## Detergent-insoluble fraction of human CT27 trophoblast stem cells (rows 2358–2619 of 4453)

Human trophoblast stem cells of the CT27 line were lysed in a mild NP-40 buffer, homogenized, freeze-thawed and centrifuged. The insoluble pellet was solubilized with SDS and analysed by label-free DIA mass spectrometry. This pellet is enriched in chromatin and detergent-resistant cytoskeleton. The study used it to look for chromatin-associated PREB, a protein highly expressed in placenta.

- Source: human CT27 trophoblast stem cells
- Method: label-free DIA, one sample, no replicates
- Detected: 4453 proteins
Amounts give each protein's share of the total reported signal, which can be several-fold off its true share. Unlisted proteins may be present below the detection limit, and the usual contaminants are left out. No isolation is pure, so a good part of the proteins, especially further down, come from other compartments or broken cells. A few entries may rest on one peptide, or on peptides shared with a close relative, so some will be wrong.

Large ribosomal subunit protein bL28m (MRPL28): 25 ppm, annotated in: mitochondrion; TBC1 domain family member 31 (TBC1D31): 25 ppm, annotated in: cytoplasm and cytoskeleton; DNA fragmentation factor subunit alpha (DFFA): 25 ppm, annotated in: cytoplasm; Pleckstrin homology domain-containing family A member 5 (PLEKHA5): 25 ppm, annotated in: cytoplasm; Vacuolar protein sorting-associated protein 4A (VPS4A): 25 ppm, annotated in: late endosome membrane and midbody; Thioredoxin reductase 1, cytoplasmic (TXNRD1): 25 ppm, annotated in: cytoplasm and nucleus; Lysyl oxidase homolog 2 (LOXL2): 25 ppm, annotated in: secreted and extracellular space; CD99 antigen (CD99): 25 ppm, annotated in: membrane; Signal peptide peptidase (HM13): 25 ppm, annotated in: endoplasmic reticulum and membrane; SLIT-ROBO Rho GTPase-activating protein 2 (SRGAP2): 25 ppm, annotated in: cell membrane and cell projection; Mitochondrial import inner membrane translocase subunit Tim8 B (TIMM8B): 25 ppm, annotated in: mitochondrion; Probable ATP-dependent RNA helicase DHX35 (DHX35): 25 ppm; Large ribosomal subunit protein mL40 (MRPL40): 25 ppm, annotated in: mitochondrion; Zinc finger protein 281 (ZNF281): 25 ppm, annotated in: nucleus; Aspartate--tRNA ligase, cytoplasmic (DARS1): 25 ppm, annotated in: cytoplasm and cytosol; Cell adhesion molecule 1 (CADM1): 25 ppm, annotated in: cell membrane and synapse; Na(+)/H(+) exchange regulatory cofactor NHE-RF2 (NHERF2): 25 ppm, annotated in: endomembrane system and nucleus; Pre-mRNA-splicing factor ATP-dependent RNA helicase DHX16 (DHX16): 25 ppm, annotated in: nucleus and nucleoplasm; Nucleoporin SEH1 (SEH1L): 25 ppm, annotated in: chromosome and centromere; E3 ubiquitin-protein ligase TRIM71 (TRIM71): 25 ppm, annotated in: cytoplasm and p-body; tRNA pseudouridine synthase-like 1 (PUSL1): 25 ppm; DNA repair protein RAD50 (RAD50): 25 ppm, annotated in: nucleus and chromosome; AP-3 complex subunit sigma-1 (AP3S1): 25 ppm, annotated in: Golgi and cytoplasmic vesicle membrane; DNA-directed RNA polymerases I, II, and III subunit RPABC1 (POLR2E): 25 ppm, annotated in: nucleus and nucleolus; Phosphatidylserine decarboxylase proenzyme, mitochondrial (PISD): 25 ppm, annotated in: mitochondrion and cytoplasm; Enoyl-CoA delta isomerase 2 (ECI2): 25 ppm, annotated in: mitochondrion and peroxisome; Leucine zipper putative tumor suppressor 1 (LZTS1): 25 ppm, annotated in: cytoplasm and cell membrane; Catalase (CAT): 25 ppm, annotated in: peroxisome.
FAS-associated factor 2 (FAF2): 25 ppm, annotated in: cytoplasm and lipid droplet; Dual specificity protein kinase CLK3 (CLK3): 25 ppm, annotated in: nucleus and cytoplasm; Puromycin-sensitive aminopeptidase (NPEPPS): 25 ppm, annotated in: cytoplasm and cytosol; 2',3'-cyclic-nucleotide 3'-phosphodiesterase (CNP): 25 ppm, annotated in: membrane and melanosome; Methionine--tRNA ligase, mitochondrial (MARS2): 25 ppm, annotated in: mitochondrion; Endoplasmic reticulum metallopeptidase 1 (ERMP1): 25 ppm, annotated in: endoplasmic reticulum; Guanine nucleotide-binding protein G(s) subunit alpha isoforms XLas (GNAS): 25 ppm, annotated in: cell membrane and apical cell membrane; Translation initiation factor IF-3, mitochondrial (MTIF3): 25 ppm, annotated in: mitochondrion; Enoyl-CoA hydratase domain-containing protein 3, mitochondrial (ECHDC3): 25 ppm, annotated in: mitochondrion; 5-taurinomethyluridine-[tRNA] synthase subunit MTO1, mitochondrial (MTO1): 25 ppm, annotated in: mitochondrion; 2,4-dienoyl-CoA reductase [(3E)-enoyl-CoA-producing], mitochondrial (DECR1): 25 ppm, annotated in: mitochondrion; NFATC2-interacting protein (NFATC2IP): 25 ppm, annotated in: nucleus and cytoplasm; Probable thioesterase PNKD (PNKD): 25 ppm, annotated in: cell membrane and mitochondrion; GTPase-activating protein and VPS9 domain-containing protein 1 (GAPVD1): 25 ppm, annotated in: membrane and endosome; Acetyl-CoA carboxylase 1 (ACACA): 25 ppm, annotated in: cytoplasm and cytosol; S-adenosylmethionine synthase isoform type-2 (MAT2A): 25 ppm; 26S proteasome non-ATPase regulatory subunit 12 (PSMD12): 25 ppm; Mis18-binding protein 1 (MIS18BP1): 25 ppm, annotated in: nucleus and chromosome; 26S proteasome non-ATPase regulatory subunit 9 (PSMD9): 25 ppm; V-type proton ATPase 116 kDa subunit a 2 (ATP6V0A2): 25 ppm, annotated in: cell membrane and endosome membrane; Suppressor of tumorigenicity 14 protein (ST14): 25 ppm, annotated in: membrane; Hippocalcin-like protein 1 (HPCAL1): 25 ppm, annotated in: membrane; E3 ubiquitin-protein ligase SHPRH (SHPRH): 25 ppm; Immunoglobulin-binding protein 1 (IGBP1): 25 ppm, annotated in: cytoplasm; Regulation of nuclear pre-mRNA domain-containing protein 2 (RPRD2): 25 ppm; Lymphoid-specific helicase (HELLS): 25 ppm, annotated in: nucleus; 26S proteasome regulatory subunit 4 (PSMC1): 25 ppm, annotated in: cytoplasm and nucleus; Mitogen-activated protein kinase 3 (MAPK3): 25 ppm, annotated in: cytoplasm and nucleus.
Fumarylacetoacetase (FAH): 25 ppm; Nuclear transport factor 2 (NUTF2): 25 ppm, annotated in: cytoplasm and cytosol; Phosphatidylinositol-3-phosphatase SAC1 (SACM1L): 24 ppm, annotated in: endoplasmic reticulum and Golgi; Casein kinase II subunit alpha' (CSNK2A2): 24 ppm, annotated in: nucleus and cytoplasm; 18S rRNA (guanine-N(7))-methyltransferase (BUD23): 24 ppm, annotated in: nucleus and nucleoplasm; Protein TASOR (TASOR): 24 ppm, annotated in: nucleus and chromosome; Homeobox protein SIX4 (SIX4): 24 ppm, annotated in: nucleus and cytoplasm; Transforming growth factor beta receptor type 3 (TGFBR3): 24 ppm, annotated in: cell membrane and secreted; Zinc finger CCCH domain-containing protein 4 (ZC3H4): 24 ppm, annotated in: chromosome; Mitochondrial fission regulator 2 (MTFR2): 24 ppm, annotated in: mitochondrion; Ribosomal protein S6 kinase alpha-4 (RPS6KA4): 24 ppm, annotated in: nucleus; YEATS domain-containing protein 4 (YEATS4): 24 ppm, annotated in: nucleus; Glyoxalase domain-containing protein 4 (GLOD4): 24 ppm, annotated in: mitochondrion; Peptidylprolyl isomerase domain and WD repeat-containing protein 1 (PPWD1): 24 ppm, annotated in: nucleus; Long-chain fatty acid transport protein 4 (SLC27A4): 24 ppm, annotated in: endoplasmic reticulum; Cyclin-dependent kinase inhibitor 1C (CDKN1C): 24 ppm, annotated in: nucleus; Apoptosis-stimulating of p53 protein 2 (TP53BP2): 24 ppm, annotated in: cytoplasm and perinuclear region; Proteasome subunit alpha type-6 (PSMA6): 24 ppm, annotated in: cytoplasm and nucleus; A-kinase anchor protein 1, mitochondrial (AKAP1): 24 ppm, annotated in: mitochondrion; Pyruvate carboxylase, mitochondrial (PC): 24 ppm, annotated in: mitochondrion; Cleavage and polyadenylation specificity factor subunit 3 (CPSF3): 24 ppm, annotated in: nucleus; Protein Niban 2 (NIBAN2): 24 ppm, annotated in: cytoplasm and cytosol; Gamma-soluble NSF attachment protein (NAPG): 24 ppm, annotated in: membrane and Golgi; Mitochondrial fission regulator 1 (MTFR1): 24 ppm, annotated in: mitochondrion; FRAS1-related extracellular matrix protein 2 (FREM2): 24 ppm, annotated in: cell membrane; Exosome complex component RRP42 (EXOSC7): 24 ppm, annotated in: nucleus and nucleolus; Alpha-aminoadipic semialdehyde dehydrogenase (ALDH7A1): 24 ppm, annotated in: cytoplasm and cytosol; Protein NPAT (NPAT): 24 ppm, annotated in: nucleus and cajal body.
Zinc finger protein-like 1 (ZFPL1): 24 ppm, annotated in: Golgi; Luc7-like protein 3 (LUC7L3): 24 ppm, annotated in: nucleus; 5'-3' exonuclease PLD3 (PLD3): 24 ppm, annotated in: endoplasmic reticulum and lysosome; Liprin-alpha-1 (PPFIA1): 24 ppm, annotated in: cytoplasm and cell cortex; Proteasome subunit beta type-2 (PSMB2): 24 ppm, annotated in: cytoplasm and nucleus; Ras-related protein R-Ras2 (RRAS2): 24 ppm, annotated in: cell membrane and Golgi; Ubiquitin recognition factor in ER-associated degradation protein 1 (UFD1): 24 ppm, annotated in: nucleus and cytoplasm; Poly(rC)-binding protein 3 (PCBP3): 24 ppm, annotated in: cytoplasm; Dystroglycan 1 (DAG1): 24 ppm, annotated in: secreted and extracellular space; Histone-lysine N-methyltransferase NSD2 (NSD2): 24 ppm, annotated in: nucleus and chromosome; Transcription factor E3 (TFE3): 24 ppm, annotated in: cytoplasm and cytosol; Large ribosomal subunit protein bL21m (MRPL21): 24 ppm, annotated in: mitochondrion; rRNA methyltransferase 1, mitochondrial (MRM1): 24 ppm, annotated in: mitochondrion; Twinfilin-1 (TWF1): 24 ppm, annotated in: cytoplasm and cytoskeleton; DNA replication licensing factor MCM2 (MCM2): 24 ppm, annotated in: nucleus and chromosome; Caveolae-associated protein 1 (CAVIN1): 24 ppm, annotated in: membrane and caveola; Protein Shroom3 (SHROOM3): 24 ppm, annotated in: cell junction and adherens junction; S1 RNA-binding domain-containing protein 1 (SRBD1): 24 ppm; Transgelin (TAGLN): 24 ppm, annotated in: cytoplasm; Telomeric repeat-binding factor 2-interacting protein 1 (TERF2IP): 24 ppm, annotated in: nucleus and cytoplasm; Haloacid dehalogenase-like hydrolase domain-containing protein 3 (HDHD3): 24 ppm; ATP synthase F(0) complex subunit j, mitochondrial (ATP5MJ): 24 ppm, annotated in: mitochondrion; Polyhomeotic-like protein 2 (PHC2): 24 ppm, annotated in: nucleus; Protein XRP2 (RP2): 24 ppm, annotated in: cell membrane and cell projection; Cytochrome b5 type B (CYB5B): 24 ppm, annotated in: mitochondrion; Zinc finger protein 564 (ZNF564): 24 ppm, annotated in: nucleus; Protein FAM110A (FAM110A): 24 ppm, annotated in: cytoplasm and cytoskeleton; FYVE, RhoGEF and PH domain-containing protein 4 (FGD4): 24 ppm, annotated in: cytoplasm and cytoskeleton.
Retinoblastoma-binding protein 5 (RBBP5): 24 ppm, annotated in: nucleus; Small ribosomal subunit protein mS38 (AURKAIP1): 24 ppm, annotated in: mitochondrion and nucleus; ATPase MORC2 (MORC2): 24 ppm, annotated in: nucleus and cytoplasm; Krueppel-like factor 4 (KLF4): 23 ppm, annotated in: nucleus and cytoplasm; Coiled-coil-helix-coiled-coil-helix domain-containing protein 7 (CHCHD7): 23 ppm, annotated in: mitochondrion; 3-hydroxyisobutyryl-CoA hydrolase, mitochondrial (HIBCH): 23 ppm, annotated in: mitochondrion; Sulfhydryl oxidase 1 (QSOX1): 23 ppm, annotated in: Golgi and secreted; Gamma-adducin (ADD3): 23 ppm, annotated in: cytoplasm and cytoskeleton; ADP-ribosylation factor-like protein 6-interacting protein 4 (ARL6IP4): 23 ppm, annotated in: nucleus and nucleolus; La-related protein 7 (LARP7): 23 ppm, annotated in: nucleus and nucleoplasm; THO complex subunit 3 (THOC3): 23 ppm, annotated in: nucleus; INO80 complex subunit E (INO80E): 23 ppm, annotated in: nucleus; AF4/FMR2 family member 1 (AFF1): 23 ppm, annotated in: nucleus; Cytochrome b-245 light chain (CYBA): 23 ppm, annotated in: cell membrane; Exonuclease 3'-5' domain-containing protein 2 (EXD2): 23 ppm, annotated in: mitochondrion and nucleus; Chromobox protein homolog 2 (CBX2): 23 ppm, annotated in: nucleus and chromosome; Cancer-related nucleoside-triphosphatase (NTPCR): 23 ppm; Serine-threonine kinase receptor-associated protein (STRAP): 23 ppm, annotated in: cytoplasm and nucleus; Lanosterol synthase (LSS): 23 ppm, annotated in: endoplasmic reticulum; Phospholipase D1 (PLD1): 23 ppm, annotated in: cytoplasm and perinuclear region; V-type proton ATPase subunit D (ATP6V1D): 23 ppm, annotated in: membrane and cytoplasmic vesicle; B-cell CLL/lymphoma 7 protein family member C (BCL7C): 23 ppm; Probable ATP-dependent RNA helicase DDX49 (DDX49): 23 ppm, annotated in: nucleus and nucleolus; RING-type E3 ubiquitin-protein ligase PPIL2 (PPIL2): 23 ppm, annotated in: nucleus; UPF0461 protein C5orf24 (C5orf24): 23 ppm; Capping protein-inhibiting regulator of actin dynamics (CRACD): 23 ppm, annotated in: cytoplasm and cytosol; Tyrosine--tRNA ligase, cytoplasmic (YARS1): 23 ppm, annotated in: cytoplasm and nucleus; ATPase family AAA domain-containing protein 5 (ATAD5): 23 ppm, annotated in: nucleus.
Anaphase-promoting complex subunit 1 (ANAPC1): 23 ppm; Sorting nexin-3 (SNX3): 23 ppm, annotated in: early endosome and cytoplasmic vesicle; Genetic suppressor element 1 (GSE1): 23 ppm; Citron Rho-interacting kinase (CIT): 23 ppm, annotated in: cytoplasm; Sphingosine-1-phosphate phosphatase 1 (SGPP1): 23 ppm, annotated in: endoplasmic reticulum and cell membrane; Signal transducer and activator of transcription 1-alpha/beta (STAT1): 23 ppm, annotated in: cytoplasm and nucleus; Double-strand break repair protein MRE11 (MRE11): 23 ppm, annotated in: nucleus and chromosome; Vesicle transport protein GOT1B (GOLT1B): 23 ppm, annotated in: Golgi; Ribosomal oxygenase 1 (RIOX1): 23 ppm, annotated in: nucleus and nucleolus; Tyrosine--tRNA ligase, mitochondrial (YARS2): 23 ppm, annotated in: mitochondrion; tRNA (uracil-5-)-methyltransferase homolog A (TRMT2A): 23 ppm, annotated in: cytoplasm and cytosol; Disks large homolog 1 (DLG1): 23 ppm, annotated in: cell membrane and basolateral cell membrane; E3 ubiquitin-protein ligase RNF113A (RNF113A): 23 ppm, annotated in: nucleus; SLAIN motif-containing protein 2 (SLAIN2): 23 ppm, annotated in: cytoplasm and cytoskeleton; Coiled-coil domain-containing protein 50 (CCDC50): 23 ppm, annotated in: cytoplasm; Alkaline phosphatase, tissue-nonspecific isozyme (ALPL): 23 ppm, annotated in: cell membrane and extracellular vesicle membrane; SAP30-binding protein (SAP30BP): 23 ppm, annotated in: nucleus; Large ribosomal subunit protein mL43 (MRPL43): 23 ppm, annotated in: mitochondrion; BEN domain-containing protein 3 (BEND3): 23 ppm, annotated in: nucleus and nucleolus; 1-phosphatidylinositol 4,5-bisphosphate phosphodiesterase beta-3 (PLCB3): 23 ppm, annotated in: cytoplasm and membrane; Zinc finger protein 185 (ZNF185): 23 ppm, annotated in: cytoplasm and cytoskeleton; Sterol-4-alpha-carboxylate 3-dehydrogenase, decarboxylating (NSDHL): 23 ppm, annotated in: endoplasmic reticulum and lipid droplet; Ephrin-B2 (EFNB2): 23 ppm, annotated in: cell membrane and cell junction; Transcriptional enhancer factor TEF-1 (TEAD1/TEAD2/TEAD4/…): 23 ppm, annotated in: nucleus; Alpha-adducin (ADD1): 23 ppm, annotated in: cytoplasm and cytoskeleton; Long-chain fatty acid transport protein 6 (SLC27A6): 23 ppm, annotated in: cell membrane and sarcolemma; Leucine zipper putative tumor suppressor 2 (LZTS2): 23 ppm, annotated in: cytoplasm and cytoskeleton; ADP-ribosylation factor GTPase-activating protein 3 (ARFGAP3): 23 ppm, annotated in: cytoplasm and Golgi.
Mitochondrial import inner membrane translocase subunit Tim23 (TIMM23): 23 ppm, annotated in: mitochondrion; Mothers against decapentaplegic homolog 2 (SMAD2): 23 ppm, annotated in: cytoplasm and nucleus; Aminopeptidase N (ANPEP): 23 ppm, annotated in: cell membrane; Phospholipase D2 (PLD2): 23 ppm, annotated in: cell membrane; RNA binding protein fox-1 homolog 2 (RBFOX2): 23 ppm, annotated in: nucleus and cytoplasm; Proteasome inhibitor PI31 subunit (PSMF1): 23 ppm, annotated in: cytoplasm and endoplasmic reticulum; Iron-sulfur cluster assembly factor IBA57, mitochondrial (IBA57): 22 ppm, annotated in: mitochondrion; GRB2-associated-binding protein 1 (GAB1): 22 ppm; Set1/Ash2 histone methyltransferase complex subunit ASH2 (ASH2L): 22 ppm, annotated in: nucleus; Zinc finger C3H1 domain-containing protein (ZFC3H1): 22 ppm, annotated in: nucleus; Cationic amino acid transporter 2 (SLC7A2): 22 ppm, annotated in: cell membrane; DNA mismatch repair protein Msh2 (MSH2): 22 ppm, annotated in: nucleus and chromosome; Putative divalent cation/proton antiporter TMEM165 (TMEM165): 22 ppm, annotated in: Golgi; Beta-2-microglobulin (B2M): 22 ppm, annotated in: secreted and cell surface; Dual specificity protein phosphatase 14 (DUSP14): 22 ppm; Vitamin K epoxide reductase complex subunit 1-like protein 1 (VKORC1L1): 22 ppm, annotated in: endoplasmic reticulum; Lysine-specific demethylase 5C (KDM5C): 22 ppm, annotated in: nucleus; Prolyl 4-hydroxylase subunit alpha-1 (P4HA1): 22 ppm, annotated in: endoplasmic reticulum; E3 ubiquitin-protein ligase ZNF598 (ZNF598): 22 ppm, annotated in: cytoplasm and cytosol; Poly(A) RNA polymerase, mitochondrial (MTPAP): 22 ppm, annotated in: cytoplasm and mitochondrion; Zinc finger C3HC-type protein 1 (ZC3HC1): 22 ppm, annotated in: nucleus; Deoxynucleotidyltransferase terminal-interacting protein 1 (DNTTIP1): 22 ppm, annotated in: nucleus; Serine/threonine-protein kinase MARK2 (MARK2): 22 ppm, annotated in: cell membrane and cytoplasm; General transcription factor IIF subunit 1 (GTF2F1): 22 ppm, annotated in: nucleus; Solute carrier family 12 member 9 (SLC12A9): 22 ppm, annotated in: cell membrane and lysosome; Progranulin (GRN): 22 ppm, annotated in: secreted and lysosome; Polymerase delta-interacting protein 2 (POLDIP2): 22 ppm, annotated in: mitochondrion and nucleus; Epidermal growth factor receptor (EGFR): 22 ppm, annotated in: cell membrane and endoplasmic reticulum.
Histone acetyltransferase KAT2A (KAT2A): 22 ppm, annotated in: nucleus and chromosome; PWWP domain-containing protein 2A (PWWP2A): 22 ppm, annotated in: nucleus; Chromatin remodeling regulator CECR2 (CECR2): 22 ppm, annotated in: nucleus; Vacuolar protein sorting-associated protein 35 (VPS35): 22 ppm, annotated in: cytoplasm and membrane; Isoleucine--tRNA ligase, cytoplasmic (IARS1): 22 ppm, annotated in: cytoplasm and cytosol; Bifunctional arginine demethylase and lysyl-hydroxylase JMJD6 (JMJD6): 22 ppm, annotated in: nucleus and nucleoplasm; ATPase family gene 2 protein homolog A (AFG2A): 22 ppm, annotated in: cytoplasm and mitochondrion; Cell surface hyaluronidase CEMIP2 (CEMIP2): 22 ppm, annotated in: cell membrane; Protein O-glucosyltransferase 1 (POGLUT1): 22 ppm, annotated in: endoplasmic reticulum; Liprin-beta-1 (PPFIBP1): 22 ppm, annotated in: cytoplasm and cell cortex; Acylamino-acid-releasing enzyme (APEH): 22 ppm, annotated in: cytoplasm; 26S proteasome non-ATPase regulatory subunit 1 (PSMD1): 22 ppm; MORF4 family-associated protein 1 (MRFAP1): 22 ppm, annotated in: nucleus and cytoplasm; N-alpha-acetyltransferase 30 (NAA30): 22 ppm, annotated in: cytoplasm and nucleus; Destrin (DSTN): 22 ppm; Ephrin type-A receptor 1 (EPHA1): 22 ppm, annotated in: cell membrane; Mitochondrial ribonuclease P catalytic subunit (PRORP): 22 ppm, annotated in: mitochondrion; Scavenger receptor class B member 1 (SCARB1): 22 ppm, annotated in: cell membrane and membrane; Eukaryotic translation initiation factor 3 subunit E (EIF3E): 22 ppm, annotated in: cytoplasm and nucleus; General transcription factor 3C polypeptide 3 (GTF3C3): 22 ppm, annotated in: nucleus; Laminin subunit beta-2 (LAMB2): 22 ppm, annotated in: secreted and extracellular space; Cip1-interacting zinc finger protein (CIZ1): 22 ppm, annotated in: nucleus; Heat shock 70 kDa protein 4L (HSPA4L): 22 ppm, annotated in: cytoplasm and nucleus; DnaJ homolog subfamily B member 12 (DNAJB12): 22 ppm, annotated in: endoplasmic reticulum and nucleus; Large ribosomal subunit protein mL55 (MRPL55): 22 ppm, annotated in: mitochondrion; E3 ubiquitin-protein ligase TRIM33 (TRIM33): 22 ppm, annotated in: nucleus; UDP-glucuronic acid decarboxylase 1 (UXS1): 22 ppm, annotated in: Golgi; Actin filament-associated protein 1 (AFAP1): 22 ppm, annotated in: cytoplasm and cytoskeleton.
RecQ-like DNA helicase BLM (BLM): 22 ppm, annotated in: nucleus; Ubinuclein-2 (UBN2): 22 ppm; Leukocyte receptor cluster member 1 (LENG1): 22 ppm; mRNA decay activator protein ZFP36L1 (ZFP36L1): 21 ppm, annotated in: nucleus and cytoplasm; Alpha-galactosidase A (GLA): 21 ppm, annotated in: lysosome; Tudor domain-containing protein 3 (TDRD3): 21 ppm, annotated in: cytoplasm and nucleus; Leydig cell tumor 10 kDa protein homolog (C19orf53): 21 ppm; Putative phospholipase B-like 2 (PLBD2): 21 ppm, annotated in: lysosome; Activator of 90 kDa heat shock protein ATPase homolog 1 (AHSA1): 21 ppm, annotated in: cytoplasm and cytosol; Dynein light chain roadblock-type 1 (DYNLRB1): 21 ppm, annotated in: cytoplasm and cytoskeleton; Pyruvate dehydrogenase E1 component subunit alpha, somatic form, mitochondrial (PDHA1): 21 ppm, annotated in: mitochondrion; Mitotic spindle assembly checkpoint protein MAD1 (MAD1L1): 21 ppm, annotated in: nucleus and chromosome; Outer dense fiber protein 2 (ODF2): 21 ppm, annotated in: cytoplasm and cytoskeleton; Isocitrate dehydrogenase [NAD] subunit beta, mitochondrial (IDH3B): 21 ppm, annotated in: mitochondrion; Creatine kinase B-type (CKB): 21 ppm, annotated in: cytoplasm and cytosol; Phosphatidylethanolamine-binding protein 1 (PEBP1): 21 ppm, annotated in: cytoplasm; Aurora kinase A (AURKA): 21 ppm, annotated in: cytoplasm and cytoskeleton; Rab11 family-interacting protein 4 (RAB11FIP4): 21 ppm, annotated in: endosome and cytoplasm; DNA-directed RNA polymerase, mitochondrial (POLRMT): 21 ppm, annotated in: mitochondrion; Cytohesin-2 (CYTH2): 21 ppm, annotated in: cell membrane and cytoplasm; Mediator of RNA polymerase II transcription subunit 19 (MED19): 21 ppm, annotated in: nucleus; Translation machinery-associated protein 7 (TMA7): 21 ppm; Male-specific lethal 1 homolog (MSL1): 21 ppm, annotated in: nucleus and nucleoplasm; Fibulin-2 (FBLN2): 21 ppm, annotated in: secreted and extracellular space; WD repeat-containing protein 70 (WDR70): 21 ppm; Cdc42 effector protein 1 (CDC42EP1): 21 ppm, annotated in: endomembrane system and cytoplasm; Golgi resident protein GCP60 (ACBD3): 21 ppm, annotated in: Golgi and mitochondrion; Thyroid receptor-interacting protein 6 (TRIP6): 21 ppm, annotated in: cytoplasm and cytoskeleton.
Alpha-taxilin (TXLNA): 21 ppm; Septin-7 (SEPTIN7): 21 ppm, annotated in: cytoplasm and chromosome; Large ribosomal subunit protein mL37 (MRPL37): 21 ppm, annotated in: mitochondrion; FAST kinase domain-containing protein 5, mitochondrial (FASTKD5): 21 ppm, annotated in: mitochondrion; SH3 and PX domain-containing protein 2B (SH3PXD2B): 21 ppm, annotated in: cytoplasm and cell projection; Ribonuclease T2 (RNASET2): 21 ppm, annotated in: secreted and lysosome; Plasma membrane calcium-transporting ATPase 1 (ATP2B1): 21 ppm, annotated in: cell membrane and basolateral cell membrane; ADP-ribosylation factor GTPase-activating protein 1 (ARFGAP1): 21 ppm, annotated in: cytoplasm and Golgi; NAD-dependent malic enzyme, mitochondrial (ME2): 21 ppm, annotated in: mitochondrion; Vacuolar protein sorting-associated protein 37C (VPS37C): 21 ppm, annotated in: late endosome membrane.